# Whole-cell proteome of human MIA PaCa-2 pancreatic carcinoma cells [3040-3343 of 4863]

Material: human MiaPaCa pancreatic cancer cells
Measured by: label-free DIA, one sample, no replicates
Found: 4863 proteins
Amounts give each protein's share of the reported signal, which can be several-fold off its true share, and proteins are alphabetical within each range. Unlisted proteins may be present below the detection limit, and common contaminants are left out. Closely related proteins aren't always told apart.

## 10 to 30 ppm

| symbol | protein |
| --- | --- |
| AAMDC | Mth938 domain-containing protein |
| AARS2 | Alanine--tRNA ligase, mitochondrial |
| AARSD1 | Alanyl-tRNA editing protein Aarsd1 |
| AATF | Protein AATF |
| ABCC1 | Multidrug resistance-associated protein 1 |
| ABT1 | Activator of basal transcription 1 |
| ACADS | Short-chain specific acyl-CoA dehydrogenase, mitochondrial |
| ACBD5 | Acyl-CoA-binding domain-containing protein 5 |
| ACYP1 | Acylphosphatase-1 |
| ADPGK | ADP-dependent glucokinase |
| AIDA | Axin interactor, dorsalization-associated protein |
| AKAP1 | A-kinase anchor protein 1, mitochondrial |
| AKAP9 | A-kinase anchor protein 9 |
| ALG8 | Dolichyl pyrophosphate Glc1Man9GlcNAc2 alpha-1,3-glucosyltransferase |
| ANXA9 | Annexin A9 |
| APOO | MICOS complex subunit MIC26 |
| ARFGEF1 | Brefeldin A-inhibited guanine nucleotide-exchange protein 1 |
| ARGLU1 | Arginine and glutamate-rich protein 1 |
| ARHGEF16 | Rho guanine nucleotide exchange factor 16 |
| ARMC10 | Armadillo repeat-containing protein 10 |
| ARPP19 | cAMP-regulated phosphoprotein 19 |
| ATE1 | Arginyl-tRNA--protein transferase 1 |
| ATP2C1 | Calcium-transporting ATPase type 2C member 1 |
| ATPAF2 | ATP synthase mitochondrial F1 complex assembly factor 2 |
| ATXN3 | Ataxin-3 |
| BABAM1 | BRISC and BRCA1-A complex member 1 |
| BAZ2A | Bromodomain adjacent to zinc finger domain protein 2A |
| BCAP29 | B-cell receptor-associated protein 29 |
| BROX | BRO1 domain-containing protein BROX |
| BTAF1 | TATA-binding protein-associated factor 172 |
| C11orf54 | Ester hydrolase C11orf54 |
| C9orf78 | Splicing factor C9orf78 |
| CAMK2D | Calcium/calmodulin-dependent protein kinase type II subunit delta |
| CASP1 | Caspase-1 |
| CAV2 | Caveolin-2 |
| CBL | E3 ubiquitin-protein ligase CBL |
| CCDC22 | Coiled-coil domain-containing protein 22 |
| CCDC71L | Coiled-coil domain-containing protein 71L |
| CCDC88A | Girdin |
| CCZ1 | Vacuolar fusion protein CCZ1 homolog |
| CDK12 | Cyclin-dependent kinase 12 |
| CDK4 | Cyclin-dependent kinase 4 |
| CEPT1 | Choline/ethanolaminephosphotransferase 1 |
| CHCHD6 | MICOS complex subunit MIC25 |
| CKS1B | Cyclin-dependent kinases regulatory subunit 1 |
| CNOT3 | CCR4-NOT transcription complex subunit 3 |
| COA7 | Cytochrome c oxidase assembly factor 7 |
| COL6A1 | Collagen alpha-1(VI) chain |
| COPS7A | COP9 signalosome complex subunit 7a |
| COQ6 | Ubiquinone biosynthesis monooxygenase COQ6, mitochondrial |
| CRELD2 | Protein disulfide isomerase CRELD2 |
| CRYZL1 | Quinone oxidoreductase-like protein 1 |
| CYBA | Cytochrome b-245 light chain |
| DAG1 | Dystroglycan 1 |
| DCK | Deoxycytidine kinase |
| DCP1A | mRNA-decapping enzyme 1A |
| DDI2 | Protein DDI1 homolog 2 |
| DDRGK1 | DDRGK domain-containing protein 1 |
| DDX49 | Probable ATP-dependent RNA helicase DDX49 |
| DEGS1 | Sphingolipid delta(4)-desaturase DES1 |
| DHPS | Deoxyhypusine synthase |
| DHX33 | ATP-dependent RNA helicase DHX33 |
| DHX57 | Putative ATP-dependent RNA helicase DHX57 |
| DLGAP4 | Disks large-associated protein 4 |
| DPH5 | Diphthine methyl ester synthase |
| EDC3 | Enhancer of mRNA-decapping protein 3 |
| EFL1 | Elongation factor-like GTPase 1 |
| EHD2 | EH domain-containing protein 2 |
| EI24 | Etoposide-induced protein 2.4 homolog |
| EIF1AD | Probable RNA-binding protein EIF1AD |
| EMC4 | ER membrane protein complex subunit 4 |
| EMC7 | Endoplasmic reticulum membrane protein complex subunit 7 |
| ENDOG | Endonuclease G, mitochondrial |
| ENG | Endoglin |
| EPB41 | Protein 4.1 |
| EPN1 | Epsin-1 |
| ERAL1 | GTPase Era, mitochondrial |
| ERCC3 | General transcription and DNA repair factor IIH helicase/translocase subunit XPB |
| ERGIC2 | Endoplasmic reticulum-Golgi intermediate compartment protein 2 |
| ERI3 | ERI1 exoribonuclease 3 |
| FAM114A2 | Protein FAM114A2 |
| FAM83H | Protein FAM83H |
| FCF1 | rRNA-processing protein FCF1 homolog |
| FGF2 | Fibroblast growth factor 2 |
| FHOD1 | FH1/FH2 domain-containing protein 1 |
| FIP1L1 | Pre-mRNA 3'-end-processing factor FIP1 |
| FKBP15 | FK506-binding protein 15 |
| FN3K | Fructosamine-3-kinase |
| FRYL | Protein furry homolog-like |
| FSD1 | Fibronectin type III and SPRY domain-containing protein 1 |
| G6PC3 | Glucose-6-phosphatase 3 |
| GATAD2B | Transcriptional repressor p66-beta |
| GGPS1 | Geranylgeranyl pyrophosphate synthase |
| GINS1 | DNA replication complex GINS protein PSF1 |
| GINS4 | DNA replication complex GINS protein SLD5 |
| GLA | Alpha-galactosidase A |
| GLMN | Glomulin |
| GLTP | Glycolipid transfer protein |
| GMPPB | Mannose-1-phosphate guanylyltransferase catalytic subunit beta |
| GPT2 | Alanine aminotransferase 2 |
| GSDME | Gasdermin-E |
| GSK3B | Glycogen synthase kinase-3 beta |
| GTF2B | Transcription initiation factor IIB |
| GTPBP6 | Putative GTP-binding protein 6 |
| GUSB | Beta-glucuronidase |
| HABP2 | Factor VII-activating protease |
| HABP4 | Intracellular hyaluronan-binding protein 4 |
| HAX1 | HCLS1-associated protein X-1 |
| HOOK3 | Protein Hook homolog 3 |
| HPF1 | Histone PARylation factor 1 |
| HSPB8 | Heat shock protein beta-8 |
| HTRA2 | Serine protease HTRA2, mitochondrial |
| IMP4 | U3 small nucleolar ribonucleoprotein protein IMP4 |
| ISY1 | Pre-mRNA-splicing factor ISY1 homolog |
| ITCH | E3 ubiquitin-protein ligase Itchy homolog |
| IVNS1ABP | Influenza virus NS1A-binding protein |
| KIF1A | Kinesin-like protein KIF1A |
| KIF3B | Kinesin-like protein KIF3B |
| KRI1 | Protein KRI1 homolog |
| LGMN | Legumain |
| LIG1 | DNA ligase 1 |
| LMF2 | Lipase maturation factor 2 |
| LRP1 | Prolow-density lipoprotein receptor-related protein 1 |
| LRWD1 | Leucine-rich repeat and WD repeat-containing protein 1 |
| MAGED1 | Melanoma-associated antigen D1 |
| MAGED2 | Melanoma-associated antigen D2 |
| MAP1B | Microtubule-associated protein 1B |
| MAP3K20 | Mitogen-activated protein kinase kinase kinase 20 |
| MARCKS | Myristoylated alanine-rich C-kinase substrate |
| MARK2 | Serine/threonine-protein kinase MARK2 |
| MBD3 | Methyl-CpG-binding domain protein 3 |
| MCAT | Malonyl-CoA-acyl carrier protein transacylase, mitochondrial |
| MECR | Enoyl-[acyl-carrier-protein] reductase, mitochondrial |
| MED1 | Mediator of RNA polymerase II transcription subunit 1 |
| MEPCE | 7SK snRNA methylphosphate capping enzyme |
| METTL16 | RNA N(6)-adenosine-methyltransferase METTL16 |
| MFF | Mitochondrial fission factor |
| MGME1 | Mitochondrial genome maintenance exonuclease 1 |
| MLKL | Mixed lineage kinase domain-like protein |
| MPG | DNA-3-methyladenine glycosylase |
| MPHOSPH6 | M-phase phosphoprotein 6 |
| MRPL27 | Large ribosomal subunit protein bL27m |
| MRPL33 | Large ribosomal subunit protein bL33m |
| MRPL40 | Large ribosomal subunit protein mL40 |
| MRPL41 | Large ribosomal subunit protein mL41 |
| MRPL43 | Large ribosomal subunit protein mL43 |
| MRPL53 | Large ribosomal subunit protein mL53 |
| MRPL55 | Large ribosomal subunit protein mL55 |
| MRPS14 | Small ribosomal subunit protein uS14m |
| MRPS18A | Large ribosomal subunit protein mL66 |
| MSI2 | RNA-binding protein Musashi homolog 2 |
| MSRA | Mitochondrial peptide methionine sulfoxide reductase |
| MYO9B | Unconventional myosin-IXb |
| NAA35 | N-alpha-acetyltransferase 35, NatC auxiliary subunit |
| NARS2 | Asparaginyl-tRNA synthetase |
| NBAS | NBAS subunit of NRZ tethering complex |
| NEK7 | Serine/threonine-protein kinase Nek7 |
| NELFE | Negative elongation factor E |
| NFU1 | NFU1 iron-sulfur cluster scaffold homolog, mitochondrial |
| NHERF2 | Na(+)/H(+) exchange regulatory cofactor NHE-RF2 |
| NME2P1 | Putative nucleoside diphosphate kinase |
| NOP53 | Ribosome biogenesis protein NOP53 |
| NT5C3A | Cytosolic 5'-nucleotidase 3A |
| NT5DC2 | 5'-nucleotidase domain-containing protein 2 |
| NUB1 | NEDD8 ultimate buster 1 |
| NUDT15 | Nucleotide triphosphate diphosphatase NUDT15 |
| NUF2 | Kinetochore protein Nuf2 |
| OCLN | Occludin |
| ORC4 | Origin recognition complex subunit 4 |
| OSBPL11 | Oxysterol-binding protein-related protein 11 |
| OTULIN | Ubiquitin thioesterase otulin |
| PACS1 | Phosphofurin acidic cluster sorting protein 1 |
| PAF1 | RNA polymerase II-associated factor 1 homolog |
| PALS2 | Protein PALS2 |
| PARL | Presenilin-associated rhomboid-like protein, mitochondrial |
| PCBP3 | Poly(rC)-binding protein 3 |
| PDF | Peptide deformylase, mitochondrial |
| PEX19 | Peroxisomal biogenesis factor 19 |
| PEX5 | Peroxisomal targeting signal 1 receptor |
| PIGT | GPI-anchor transamidase component PIGT |
| PIP4K2C | Phosphatidylinositol 5-phosphate 4-kinase type-2 gamma |
| PKP2 | Plakophilin-2 |
| PLS1 | Plastin-1 |
| PNKP | Bifunctional polynucleotide phosphatase/kinase |
| POLD3 | DNA polymerase delta subunit 3 |
| POLR1G | DNA-directed RNA polymerase I subunit RPA34 |
| POLR2C | DNA-directed RNA polymerase II subunit RPB3 |
| PPM1B | Protein phosphatase 1B |
| PPP1R10 | Serine/threonine-protein phosphatase 1 regulatory subunit 10 |
| PPP6R1 | Serine/threonine-protein phosphatase 6 regulatory subunit 1 |
| PRKCD | Protein kinase C delta type |
| PTGR2 | Prostaglandin reductase 2 |
| PTPMT1 | Phosphatidylglycerophosphatase and protein-tyrosine phosphatase 1 |
| RAB12 | Ras-related protein Rab-12 |
| RAB3B | Ras-related protein Rab-3B |
| RAB5B | Ras-related protein Rab-5B |
| RABIF | Guanine nucleotide exchange factor MSS4 |
| RARS2 | Probable arginine--tRNA ligase, mitochondrial |
| RASA1 | Ras GTPase-activating protein 1 |
| RBM19 | Probable RNA-binding protein 19 |
| RBM33 | RNA-binding protein 33 |
| REEP6 | Receptor expression-enhancing protein 6 |
| RETSAT | All-trans-retinol 13,14-reductase |
| REXO4 | RNA exonuclease 4 |
| RIGI | Antiviral innate immune response receptor RIG-I |
| RIN1 | Ras and Rab interactor 1 |
| RMDN3 | Regulator of microtubule dynamics protein 3 |
| RNF214 | RING finger protein 214 |
| RPE | Ribulose-phosphate 3-epimerase |
| RPL26L1 | Ribosomal protein uL24-like |
| RPRD1A | Regulation of nuclear pre-mRNA domain-containing protein 1A |
| RRP8 | Ribosomal RNA-processing protein 8 |
| RTF2 | Replication termination factor 2 |
| S100A3 | Protein S100-A3 |
| SAMD9 | Sterile alpha motif domain-containing protein 9 |
| SCAF8 | SR-related and CTD-associated factor 8 |
| SDF2 | Stromal cell-derived factor 2 |
| SEC14L2 | SEC14-like protein 2 |
| SEC24B | Protein transport protein Sec24B |
| SERPINE1 | Plasminogen activator inhibitor 1 |
| SFN | 14-3-3 protein sigma |
| SLC27A4 | Long-chain fatty acid transport protein 4 |
| SLC30A1 | Proton-coupled zinc antiporter SLC30A1 |
| SLC30A7 | Zinc transporter 7 |
| SLC4A2 | Anion exchange protein 2 |
| SLMAP | Sarcolemmal membrane-associated protein |
| SMARCA4 | SWI/SNF-related matrix-associated actin-dependent regulator of chromatin subfamily A member 4 |
| SMARCAD1 | SWI/SNF-related matrix-associated actin-dependent regulator of chromatin subfamily A containing DEAD/H box 1 |
| SMARCC1 | SWI/SNF complex subunit SMARCC1 |
| SNAP29 | Synaptosomal-associated protein 29 |
| SNTB2 | Beta-2-syntrophin |
| SNUPN | Snurportin-1 |
| SNX17 | Sorting nexin-17 |
| SNX4 | Sorting nexin-4 |
| SPAG5 | Sperm-associated antigen 5 |
| SRP19 | Signal recognition particle 19 kDa protein |
| STAU2 | Double-stranded RNA-binding protein Staufen homolog 2 |
| STEAP3 | Metalloreductase STEAP3 |
| STRN4 | Striatin-4 |
| STX6 | Syntaxin-6 |
| STXBP1 | Syntaxin-binding protein 1 |
| SYVN1 | E3 ubiquitin-protein ligase synoviolin |
| TAB1 | TGF-beta-activated kinase 1 and MAP3K7-binding protein 1 |
| TACC3 | Transforming acidic coiled-coil-containing protein 3 |
| TAF9 | Transcription initiation factor TFIID subunit 9 |
| TAP1 | Antigen peptide transporter 1 |
| TBC1D2 | TBC1 domain family member 2A |
| TCEAL3 | Transcription elongation factor A protein-like 3 |
| TERF2 | Telomeric repeat-binding factor 2 |
| TGFBI | Transforming growth factor-beta-induced protein ig-h3 |
| TGOLN2 | Trans-Golgi network integral membrane protein 2 |
| THUMPD3 | tRNA (guanine(6)-N(2))-methyltransferase THUMP3 |
| TIMM21 | Mitochondrial import inner membrane translocase subunit Tim21 |
| TIMM29 | Mitochondrial import inner membrane translocase subunit Tim29 |
| TMBIM6 | Bax inhibitor 1 |
| TMEM126A | Transmembrane protein 126A |
| TMEM201 | Transmembrane protein 201 |
| TMEM209 | Transmembrane protein 209 |
| TMEM263 | Transmembrane protein 263 |
| TMEM97 | Sigma intracellular receptor 2 |
| TMX2 | Thioredoxin-related transmembrane protein 2 |
| TNPO2 | Transportin-2 |
| TP53I3 | Quinone oxidoreductase PIG3 |
| TP53RK | EKC/KEOPS complex subunit TP53RK |
| TRAM1 | Translocating chain-associated membrane protein 1 |
| TRAPPC1 | Trafficking protein particle complex subunit 1 |
| TRIM56 | E3 ubiquitin-protein ligase TRIM56 |
| TSC22D4 | TSC22 domain family protein 4 |
| TTC27 | Tetratricopeptide repeat protein 27 |
| TTC9C | Tetratricopeptide repeat protein 9C |
| UBASH3B | Ubiquitin-associated and SH3 domain-containing protein B |
| UBE2H | Ubiquitin-conjugating enzyme E2 H |
| UBE3A | Ubiquitin-protein ligase E3A |
| UBFD1 | Ubiquitin domain-containing protein UBFD1 |
| UFSP2 | Ufm1-specific protease 2 |
| UGT1A6 | UDP-glucuronosyltransferase 1A6 |
| UPP1 | Uridine phosphorylase 1 |
| VAV2 | Guanine nucleotide exchange factor VAV2 |
| VKORC1L1 | Vitamin K epoxide reductase complex subunit 1-like protein 1 |
| VMA21 | Vacuolar ATPase assembly integral membrane protein VMA21 |
| VPS16 | Vacuolar protein sorting-associated protein 16 homolog |
| VPS25 | Vacuolar protein-sorting-associated protein 25 |
| WASH2P | WAS protein family homolog 2 |
| WDFY1 | WD repeat and FYVE domain-containing protein 1 |
| WDR11 | WD repeat-containing protein 11 |
| WDR73 | Integrator complex assembly factor WDR73 |
| WFS1 | Wolframin |
| XPO4 | Exportin-4 |
| YTHDC1 | YTH domain-containing protein 1 |
| YTHDC2 | 3'-5' RNA helicase YTHDC2 |
| ZC3H11A | Zinc finger CCCH domain-containing protein 11A |
| ZFPL1 | Zinc finger protein-like 1 |
| ZMYND8 | MYND-type zinc finger-containing chromatin reader ZMYND8 |
| ZNF622 | Cytoplasmic 60S subunit biogenesis factor ZNF622 |

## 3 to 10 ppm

| gene | protein |
| --- | --- |
| CHAMP1 | Chromosome alignment-maintaining phosphoprotein 1 |
| CMC2 | COX assembly mitochondrial protein 2 homolog |
| GFM2 | Ribosome-releasing factor 2, mitochondrial |
| HS1BP3 | HCLS1-binding protein 3 |
| MRPS33 | Small ribosomal subunit protein mS33 |
| SARS2 | Serine--tRNA ligase, mitochondrial |
| UBE2L6 | Ubiquitin/ISG15-conjugating enzyme E2 L6 |
| UPF3B | Regulator of nonsense transcripts 3B |
| VPS33B | Vacuolar protein sorting-associated protein 33B |
| WDR4 | tRNA (guanine-N(7)-)-methyltransferase non-catalytic subunit WDR4 |